Zfand3 AN1-type zinc finger protein 3 in Mus musculus

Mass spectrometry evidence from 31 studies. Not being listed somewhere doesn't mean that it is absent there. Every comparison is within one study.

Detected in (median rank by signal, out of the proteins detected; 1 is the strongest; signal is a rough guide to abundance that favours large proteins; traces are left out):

spinal cord stem cell cultures  no. 3100 of 7700 (1 study)
bone marrow inflammatory monocytes  no. 3600 of 6700 (1 study)
microglia  no. 3800 of 7000 (1 study)
pancreatic epithelial cells  no. 3500 of 5400 (1 study)
kidney tubules  no. 3900 of 6100 (2 studies, 3400 to 4400)
cardiac outflow tract  no. 4000 of 6200 (1 study)
posterior presomitic mesoderm  no. 4400 of 7400 (1 study)
podocytes  no. 4500 of 7400 (1 study)
embryonic fibroblasts  no. 4800 of 7500 (2 studies, 4700 to 4900)
somites  no. 5100 of 7500 (1 study)
anterior presomitic mesoderm  no. 5200 of 7500 (1 study)
glomeruli  no. 6200 of 9700 (1 study)
liver  no. 5900 of 8600 (3 studies, 2700 to 6200)

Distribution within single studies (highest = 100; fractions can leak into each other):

microglia 100, cultured microglia 16, BV-2 cells 6
fractions of neural stem cells: cytosol 100, whole 37

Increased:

primary B cells from mouse lymph nodes, activated in culture; LPS + IL-4 stimulation vs naive: quantified only in LPS + IL-4 (n=3)
primary B cells from mouse lymph nodes; activated vs naive: 6.2× (n=3)
CD8+ T cells from wild-type mice; CD3/CD28 stimulation for 48 h vs not stimulated, Foxk1 knockout: 1.7× (n=4)
intestinal epithelial cells isolated from the colon of mice; wild-type Citrobacter rodentium infection vs uninfected: 1.4× (n=2)
mouse MBEC4 brain microvascular endothelial cells; low arginine vs normal arginine medium, both with DMSO: 1.9× (n=3)
mouse MBEC4 brain microvascular endothelial cells; low arginine vs normal arginine medium, both with GCN2iB: 2.6× (n=3)
oocytes isolated from mouse ovaries; postnatal day 5 vs day 2: 4× (n=6)
oocytes isolated from mouse ovaries; postnatal day 15 vs day 10: 2.5× (n=6)
pancreas of mice; cerulein-induced acute pancreatitis vs sham: 1.9× (n=6)
RAW264.7-Dox-Cas9 mouse macrophage cells with Cas9 induced by doxycycline; Psmb7 knockout vs ROSA control knockout, both stimulated with LPS: 3× (n=3)

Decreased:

cultured Kras-driven mouse cancer cells (PMXS vector control line); 24 h starvation vs untreated: 1.3× (n=3)
mouse embryonic fibroblasts with wild-type eIF2α (S/S); 200 nM halofuginone (5 h) vs untreated, in eIF2α S/S cells: 1.4× (n=2)
mouse embryonic fibroblasts with non-phosphorylatable eIF2α (S51A, A/A); 200 nM halofuginone (5 h) vs untreated, in eIF2α A/A cells: 1.8× (n=2)
quiescent primary lung fibroblasts from mice, grown to confluence in culture; 32 °C vs 37 °C, both in 350 mOsm/l medium: 1.4× (n=2)
primary hepatocytes isolated from liver of adult male C57BL/6NTac mice and 2D-cultured vs liver of adult male C57BL/6NTac mice; 24 h 2D culture of primary hepatocytes vs whole liver: 1.8× (n=8)
testes of adult mice; Mov10l1 conditional knockout vs littermate control: quantified only in Control (n=5)
testis of six-week-old male C57 mice; NHWD870 (4 mg/kg, 3 weeks) vs untreated: 1.4× (n=3)

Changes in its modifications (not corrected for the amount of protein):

S124 phosphorylation (Q497H0): mouse 3T3-L1 adipocytes differentiated in culture; TNF vs untreated, both insulin-stimulated: 24× lower (n=4)
S124 phosphorylation (Q497H0): mouse 3T3-L1 adipocytes differentiated in culture; TNF vs untreated, both unstimulated: 35× lower (n=4)
S124 phosphorylation (Q497H0): mouse Ba/F3 pro-B cells expressing JAK2 V617F; Ybx1 shRNA knockdown vs non-targeting shRNA: quantified only in Ybx1 knockdown (n=4)
S124 phosphorylation (Q497H0): embryonic hearts of E13.5 mice; Dp1Tyb (three Dyrk1a copies) vs Dp1Tyb with Dyrk1a reduced to two copies: 1.4× lower (n=5)
S129 phosphorylation (Q497H0): mouse 3T3-L1 adipocytes differentiated in culture; TNF vs untreated, both insulin-stimulated: 3.6× higher (n=4)
S129 phosphorylation (Q497H0): mouse 3T3-L1 adipocytes differentiated in culture; TNF vs untreated, both unstimulated: 3× higher (n=4)
S129 phosphorylation (Q497H0): mouse Ba/F3 pro-B cells expressing JAK2 V617F; Ybx1 shRNA knockdown vs non-targeting shRNA: 1.6× higher (n=4)
S129 phosphorylation (Q497H0): mouse embryonic stem cells (E14TG2a) differentiated towards epiblast-like cells; 24 h of epiblast-like cell induction vs untreated: 3.8× higher (n=4)
S129 phosphorylation (Q497H0): mouse embryonic stem cells (E14TG2a) differentiated towards epiblast-like cells; 72 h of epiblast-like cell induction vs untreated: 2.9× higher (n=4)